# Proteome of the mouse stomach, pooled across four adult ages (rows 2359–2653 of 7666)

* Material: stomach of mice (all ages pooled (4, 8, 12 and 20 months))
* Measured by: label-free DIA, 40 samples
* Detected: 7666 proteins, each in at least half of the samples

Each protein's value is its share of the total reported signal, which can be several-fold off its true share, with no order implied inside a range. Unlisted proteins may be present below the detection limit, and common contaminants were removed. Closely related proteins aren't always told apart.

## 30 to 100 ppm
gene	name
1700037H04Rik	RIKEN cDNA 1700037H04 gene
Aarsd1	Alanyl-tRNA editing protein Aarsd1
Abcb10	ATP-binding cassette sub-family B member 10, mitochondrial
Abcb9	ABC-type oligopeptide transporter ABCB9
Abcf2	ATP-binding cassette sub-family F member 2
Abhd11	sn-1-specific diacylglycerol lipase ABHD11
Abhd12	Lysophosphatidylserine lipase ABHD12
Abraxas2	BRISC complex subunit Abraxas 2
Acp5	Tartrate-resistant acid phosphatase type 5
Acss2	Acetyl-coenzyme A synthetase, cytoplasmic
Adck1	AarF domain-containing protein kinase 1
Adhfe1	Hydroxyacid-oxoacid transhydrogenase, mitochondrial
Afdn	Afadin
Agpat3	1-acyl-sn-glycerol-3-phosphate acyltransferase gamma
Agps	Alkyldihydroxyacetonephosphate synthase, peroxisomal
Agrn	Agrin
Ahsa1	Activator of 90 kDa heat shock protein ATPase homolog 1
Akr1b10	Aldo-keto reductase family 1, member B10 (aldose reductase)
Aldh1a2	Retinal dehydrogenase 2
Aldob	Fructose-bisphosphate aldolase B
Alox5ap	Arachidonate 5-lipoxygenase-activating protein
Ap2s1	AP-2 complex subunit sigma
Ap3m1	AP-3 complex subunit mu-1
Ap3s1	AP-3 complex subunit sigma-1
Appl2	DCC-interacting protein 13-beta
Arih1	E3 ubiquitin-protein ligase ARIH1
Art3	Ecto-ADP-ribosyltransferase 3
Asah2	Neutral ceramidase
Atad1	Outer mitochondrial transmembrane helix translocase
Atg3	Ubiquitin-like-conjugating enzyme ATG3
Atp11c	Phospholipid-transporting ATPase 11C
Atp13a1	Endoplasmic reticulum transmembrane helix translocase
Atp1a2	Sodium/potassium-transporting ATPase subunit alpha-2
Atp6v0c	V-type proton ATPase 16 kDa proteolipid subunit c
Atxn2l	Ataxin-2-like protein
B4galt1	Beta-1,4-galactosyltransferase 1
Babam2	BRISC and BRCA1-A complex member 2
Bag6	Large proline-rich protein BAG6
Basp1	Brain acid soluble protein 1
Bcl2l13	Bcl-2-like protein 13
Bcl2l14	Apoptosis facilitator Bcl-2-like protein 14
Bpnt2	Golgi-resident adenosine 3',5'-bisphosphate 3'-phosphatase
C1galt1	Glycoprotein-N-acetylgalactosamine 3-beta-galactosyltransferase 1
Camk2g	Calcium/calmodulin-dependent protein kinase type II subunit gamma
Camsap3	Calmodulin-regulated spectrin-associated protein 3
Cask	Peripheral plasma membrane protein CASK
Casp3	Caspase-3
Ccar1	Cell division cycle and apoptosis regulator protein 1
Cd200	OX-2 membrane glycoprotein
Cdc42ep4	Cdc42 effector protein 4
Chmp1a	Charged multivesicular body protein 1a
Chmp1b1	Charged multivesicular body protein 1B1
Chmp2b	Charged multivesicular body protein 2b
Clca1	Calcium-activated chloride channel regulator 1
Cnot1	CCR4-NOT transcription complex subunit 1
Coa7	Cytochrome c oxidase assembly factor 7
Cog1	Conserved oligomeric Golgi complex subunit 1
Cog5	Conserved oligomeric Golgi complex subunit 5
Col4a3	Collagen alpha-3(IV) chain
Col4a6	Collagen, type IV, alpha 6
Coq5	2-methoxy-6-polyprenyl-1,4-benzoquinol methylase, mitochondrial
Coq7	NADPH-dependent 3-demethoxyubiquinone 3-hydroxylase, mitochondrial
Coro7	Coronin-7
Cpa1	Carboxypeptidase A1
Cps1	Carbamoyl-phosphate synthase [ammonia], mitochondrial
Creg1	Protein CREG1
Creld2	Protein disulfide isomerase Creld2
Csk	Tyrosine-protein kinase CSK
Cspg4	Chondroitin sulfate proteoglycan 4
Ctps1	CTP synthase 1
Cul3	Cullin-3
Dap3	Small ribosomal subunit protein mS29
Dctn3	Dynactin subunit 3
Dctn4	Dynactin subunit 4
Dctn5	Dynactin subunit 5
Ddi2	Protein DDI1 homolog 2
Ddrgk1	DDRGK domain-containing protein 1
Deptor	DEP domain-containing mTOR-interacting protein
Dera	Deoxyribose-phosphate aldolase
Dhcr7	7-dehydrocholesterol reductase
Diaph1	Protein diaphanous homolog 1
Diaph2	Protein diaphanous homolog 2
Dmpk	Myotonin-protein kinase
Dnah17	Dynein axonemal heavy chain 17
Dpep1	Dipeptidase 1
Dpy30	Protein dpy-30 homolog
Drg1	Developmentally-regulated GTP-binding protein 1
Dusp23	Dual specificity protein phosphatase 23
Ecpas	Proteasome adapter and scaffold protein ECM29
Eif5b	Eukaryotic translation initiation factor 5B
Elapor1	Endosome/lysosome-associated apoptosis and autophagy regulator 1
Elp1	Elongator complex protein 1
Emc6	ER membrane protein complex subunit 6
Emc7	Endoplasmic reticulum membrane protein complex subunit 7
Esrp1	Epithelial splicing regulatory protein 1
Exoc8	Exocyst complex component 8
Fam234a	Protein FAM234A
Fdx1	Adrenodoxin, mitochondrial
Fermt1	Fermitin family homolog 1
Fkbp15	FK506-binding protein 15
Fkbp8	Peptidyl-prolyl cis-trans isomerase FKBP8
Frg1	Protein FRG1
Fxr1	RNA-binding protein FXR1
Galc	Galactocerebrosidase
Gcsh	Glycine cleavage system H protein, mitochondrial
Get4	Golgi to ER traffic protein 4 homolog
Gfap	Glial fibrillary acidic protein
Gfer	FAD-linked sulfhydryl oxidase ALR
Gga1	ADP-ribosylation factor-binding protein GGA1
Ggct	Gamma-glutamylcyclotransferase
Ggt5	Glutathione hydrolase 5 proenzyme
Ghitm	Growth hormone-inducible transmembrane protein
Gltp	Glycolipid transfer protein
Gmfb	Glia maturation factor beta
Gmpr2	GMP reductase 2
Gne	Bifunctional UDP-N-acetylglucosamine 2-epimerase/N-acetylmannosamine kinase
Gnl2	Nucleolar GTP-binding protein 2
Golga2	Golgin subfamily A member 2
Gpc4	Glypican-4
Gpld1	Phosphatidylinositol-glycan-specific phospholipase D
Gstt2	Glutathione S-transferase theta-2
Hexa	Beta-hexosaminidase subunit alpha
Hopx	Homeodomain-only protein
Hpgd	15-hydroxyprostaglandin dehydrogenase [NAD(+)]
Hsdl1	Inactive hydroxysteroid dehydrogenase-like protein 1
Hspa12b	Heat shock 70 kDa protein 12B
Hspb7	Heat shock protein beta-7
Hspbp1	Hsp70-binding protein 1
Hykk	Hydroxylysine kinase
Iba57	Iron-sulfur cluster assembly factor IBA57, mitochondrial
Ifi211	Interferon-activable protein 211
Igf2bp2	Insulin-like growth factor 2 mRNA-binding protein 2
Igkv6-15	Immunoglobulin kappa variable 6-15
Inmt	Indolethylamine N-methyltransferase
Itih1	Inter-alpha-trypsin inhibitor heavy chain H1
Itih3	Inter-alpha-trypsin inhibitor heavy chain H3
Jam3	Junctional adhesion molecule C
Klk1	Kallikrein-1
Klk10	Kallikrein j
Klk1b1	Kallikrein 1-related peptidase b1
Lama5	Laminin subunit alpha-5
Lamtor1	Ragulator complex protein LAMTOR1
Ldlr	Low-density lipoprotein receptor
Lemd2	LEM domain-containing protein 2
Letmd1	LETM1 domain-containing protein 1
Lmo7	LIM domain only 7
Lrp1	Prolow-density lipoprotein receptor-related protein 1
Lrrc47	Leucine-rich repeat-containing protein 47
Lxn	Latexin
Man2c1	Alpha-mannosidase 2C1
Map2	Microtubule-associated protein 2
Map2k4	Dual specificity mitogen-activated protein kinase kinase 4
Mcm2	DNA replication licensing factor MCM2
Mcm5	DNA replication licensing factor MCM5
Mfap2	Microfibrillar-associated protein 2
Mix23	Protein MIX23
Mrgprf	Mas-related G-protein coupled receptor member F
Mrpl58	Large ribosomal subunit protein mL62
Mrps2	Small ribosomal subunit protein uS2m
Mrps21	Small ribosomal subunit protein bS21m
Mrps34	Small ribosomal subunit protein mS34
Mtfr1l	Mitochondrial fission regulator 1-like
Mvk	Mevalonate kinase
Mxra7	Matrix-remodeling-associated protein 7
Myo19	Unconventional myosin-XIX
Nae1	NEDD8-activating enzyme E1 regulatory subunit
Napg	Gamma-soluble NSF attachment protein
Ndufab1	Acyl carrier protein, mitochondrial
Ndufaf7	Protein arginine methyltransferase NDUFAF7, mitochondrial
Nt5c2	Cytosolic purine 5'-nucleotidase
Nt5c3a	Cytosolic 5'-nucleotidase 3A
Nt5e	5'-nucleotidase
Nucks1	Nuclear ubiquitous casein and cyclin-dependent kinase substrate 1
Nudcd1	NudC domain-containing protein 1
Nudcd2	NudC domain-containing protein 2
Nudt9	ADP-ribose pyrophosphatase, mitochondrial
Nxf1	Nuclear RNA export factor 1
Odr4	Protein odr-4 homolog
Oxnad1	Oxidoreductase NAD-binding domain-containing protein 1
Paip1	Polyadenylate-binding protein-interacting protein 1
Pard6b	Partitioning defective 6 homolog beta
Pbld2	Phenazine biosynthesis-like domain-containing protein 2
Pdia5	Protein disulfide-isomerase A5
Pfdn4	Prefoldin subunit 4
Phldb1	Pleckstrin homology-like domain family B member 1
Phyh	Phytanoyl-CoA dioxygenase, peroxisomal
Pigg	GPI ethanolamine phosphate transferase 2
Pip4k2c	Phosphatidylinositol 5-phosphate 4-kinase type-2 gamma
Pitpnb	Phosphatidylinositol transfer protein beta isoform
Pkp2	Plakophilin-2
Plaa	Phospholipase A-2-activating protein
Plcb3	1-phosphatidylinositol 4,5-bisphosphate phosphodiesterase beta-3
Pltp	Phospholipid transfer protein
Pmpca	Mitochondrial-processing peptidase subunit alpha
Pof1b	Protein POF1B
Poldip2	Polymerase delta-interacting protein 2
Polr2b	DNA-directed RNA polymerase II subunit RPB2
Polr2c	DNA-directed RNA polymerase II subunit RPB3
Ppfibp1	Liprin-beta-1
Ppie	Peptidyl-prolyl cis-trans isomerase E
Ppih	Peptidyl-prolyl cis-trans isomerase H
Ppm1b	Protein phosphatase 1B
Ppp1cc	Serine/threonine-protein phosphatase PP1-gamma catalytic subunit
Ppp1r1b	Protein phosphatase 1 regulatory subunit 1B
Ppp2r5a	Serine/threonine-protein phosphatase 2A 56 kDa regulatory subunit alpha isoform
Ppp6c	Serine/threonine-protein phosphatase 6 catalytic subunit
Prkca	Protein kinase C alpha type
Prps1	Ribose-phosphate pyrophosphokinase 1
Pspc1	Paraspeckle component 1
Ptcd3	Small ribosomal subunit protein mS39
Ptp4a1	Protein tyrosine phosphatase type IVA 1
Ptpn6	Tyrosine-protein phosphatase non-receptor type 6
Ptrh2	Peptidyl-tRNA hydrolase 2, mitochondrial
Puf60	Poly(U)-binding-splicing factor PUF60
Rae1	mRNA export factor
Ranbp3	Ran-binding protein 3
Rangap1	Ran GTPase-activating protein 1
Rap2c	Ras-related protein Rap-2c
Rbm12	RNA-binding protein 12
Rbpms	RNA-binding protein with multiple splicing
Rdh10	Retinol dehydrogenase 10
Rdh13	Retinol dehydrogenase 13
Rgs10	Regulator of G-protein signaling 10
Rpa1	Replication protein A 70 kDa DNA-binding subunit
Rpia	Ribose-5-phosphate isomerase
Rprd1b	Regulation of nuclear pre-mRNA domain-containing protein 1B
Rras2	Ras-related protein R-Ras2
Rrp9	U3 small nucleolar RNA-interacting protein 2
Rtn4ip1	NAD(P)H oxidoreductase RTN4IP1, mitochondrial
Scn11a	Sodium channel protein type 11 subunit alpha
Sec14l4	SEC14-like protein 4
Sec63	Translocation protein SEC63 homolog
Sephs2	Selenide, water dikinase 2
Setd3	Actin-histidine N-methyltransferase
Sf3a3	Splicing factor 3A subunit 3
Sf3b1	Splicing factor 3B subunit 1
Sgpp1	Sphingosine-1-phosphate phosphatase 1
Sh2d4a	SH2 domain-containing protein 4A
Sh3bgrl2	SH3 domain-binding glutamic acid-rich-like protein 2
Sh3glb1	Endophilin-B1
Sirpa	Tyrosine-protein phosphatase non-receptor type substrate 1
Sirt5	NAD-dependent protein deacylase sirtuin-5, mitochondrial
Slc25a22	Mitochondrial glutamate carrier 1
Slc27a4	Long-chain fatty acid transport protein 4
Slc39a7	Zinc transporter SLC39A7
Slc44a1	Choline transporter-like protein 1
Slc7a5	Large neutral amino acids transporter small subunit 1
Slc9a1	Sodium/hydrogen exchanger 1
Smarcb1	SWI/SNF-related matrix-associated actin-dependent regulator of chromatin subfamily B member 1
Smarcc2	SWI/SNF complex subunit SMARCC2
Smc1a	Structural maintenance of chromosomes protein 1A
Smpd2	Sphingomyelin phosphodiesterase 2
Sncg	Gamma-synuclein
Snrpa1	U2 small nuclear ribonucleoprotein A'
Sntg2	Gamma-2-syntrophin
Sorbs3	Vinexin
Srp14	Signal recognition particle 14 kDa protein
Ssrp1	FACT complex subunit SSRP1
St14	Suppressor of tumorigenicity 14 protein homolog
Strn3	Striatin-3
Supt5h	Transcription elongation factor SPT5
Synj2bp	Synaptojanin-2-binding protein
Sytl1	Synaptotagmin-like protein 1
Sytl4	Synaptotagmin-like protein 4
Taco1	Translational activator of cytochrome c oxidase 1
Tamm41	Phosphatidate cytidylyltransferase, mitochondrial
Tars2	Threonine--tRNA ligase, mitochondrial
Tbl2	Transducin beta-like protein 2
Tfrc	Transferrin receptor protein 1
Tmem126a	Transmembrane protein 126A
Tmem160	Transmembrane protein 160
Tmem19	Transmembrane protein 19
Tnpo2	Transportin-2
Top1	DNA topoisomerase 1
Tppp	Tubulin polymerization-promoting protein
Tra2a	Transformer-2 protein homolog alpha
Trim25	E3 ubiquitin/ISG15 ligase TRIM25
Tspan31	Tetraspanin-31
Tstd1	Thiosulfate sulfurtransferase (rhodanese)-like domain-containing 1
Uba3	NEDD8-activating enzyme E1 catalytic subunit
Uba5	Ubiquitin-like modifier-activating enzyme 5
Ubr4	E3 ubiquitin-protein ligase UBR4
Ubtf	Nucleolar transcription factor 1
Unc45a	Protein unc-45 homolog A
Usp10	Ubiquitin carboxyl-terminal hydrolase 10
Usp4	Ubiquitin carboxyl-terminal hydrolase 4
Vps36	Vacuolar protein-sorting-associated protein 36
Vps4a	Vacuolar protein sorting-associated protein 4A
Vwa1	von Willebrand factor A domain-containing protein 1
Xpo7	Exportin-7
Yes1	Tyrosine-protein kinase Yes
Yipf4	Protein YIPF4
Zfyve19	Abscission/NoCut checkpoint regulator
Znf583	Zinc finger protein 583
Znf652	Zinc finger protein 652